# Small polar metabolites in raw Detroit Red beet root (Beta vulgaris)

Beets of the Detroit Red cultivar, sold at grocery stores and listed by the study as sugarbeet, were chopped, freeze-dried, ground and profiled by liquid chromatography–mass spectrometry in positive ion mode. Detroit Red is a red garden beet cultivar of the same species as sugar beet. Like spinach, beet belongs to the Amaranthaceae and accumulates glycine betaine.

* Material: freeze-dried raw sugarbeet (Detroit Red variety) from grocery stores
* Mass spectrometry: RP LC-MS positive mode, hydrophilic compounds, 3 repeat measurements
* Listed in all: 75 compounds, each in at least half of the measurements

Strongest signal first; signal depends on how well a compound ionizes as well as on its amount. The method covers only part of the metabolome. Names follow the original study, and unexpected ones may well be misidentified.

molecule,seen in
Betaine,3/3
Glutamine,3/3
Isoleucine,3/3
Alanine,3/3
Leucine,3/3
Glutamic acid,3/3
Asparagine,3/3
Valine,3/3
Serine,3/3
Arginine,3/3
Aspartic acid,3/3
Trigonelline,3/3
Choline,3/3
Threonine,3/3
Proline,3/3
S-Methylmethionine,3/3
Phosphocholine,3/3
Phosphate,3/3
Phenylalanine,3/3
Tryptophan,3/3
Tyrosine,3/3
Lysine,3/3
Dopamine,3/3
Methionine,3/3
Glycine,3/3
N-Acetylproline,3/3
Methylphosphate,3/3
Nicotianamine,3/3
Glycerophosphocholine,3/3
gamma-Glutamylglutamine,3/3
Tyramine,3/3
Methionine sulfoxide,3/3
"N6,N6,N6-Trimethyllysine",3/3
N-Acetylglucosamine or N-Acetylgalactosamine,3/3
Adenosine,3/3
Citrulline,3/3
3-Methoxytyramine,3/3
beta-Alanine,3/3
Nicotinic acid riboside,3/3
1-Methyladenine,3/3
N-Monomethylarginine,3/3
Pyridoxamine,3/3
Saccharopine,3/3
DOPA,3/3
Pyridoxine,3/3
Glycerophosphoethanolamine,3/3
Urocanic acid,3/3
gamma-Glutamylalanine,3/3
Ornithine,3/3
Glycerol 3-phosphate,3/3
Nicotinic acid,3/3
Cytosine,3/3
4-Guanidinobutanoic acid,3/3
Phenethylamine,3/3
Glutamic acid gamma-methyl ester,3/3
Imidazoleacetic acid,3/3
Putrescine,3/3
Homoserine lactone,3/3
Nicotinamide riboside,3/3
Glutathione disulfide,2/3
N-Acetylserine,3/3
3-Phosphoglyceric acid,3/3
5'-Methylthioadenosine,3/3
Cysteine-glutathione disulfide,3/3
Glycerophosphoserine (tentative),3/3
Thiamine,3/3
N6-Methyllysine,3/3
Methionine sulfone,3/3
Spermidine,3/3
5-Hydroxylysine,3/3
Dimethylethanolamine,3/3
5-Methylthioribose,3/3
Kynurenine,3/3
2-Aminoheptanoic acid,2/3
3-Amino-2-piperidone,3/3

Glycine betaine and glutamine together lead the list by a wide margin. Dopamine and DOPA are detected. DOPA is the precursor of the red betalain pigments of beetroot.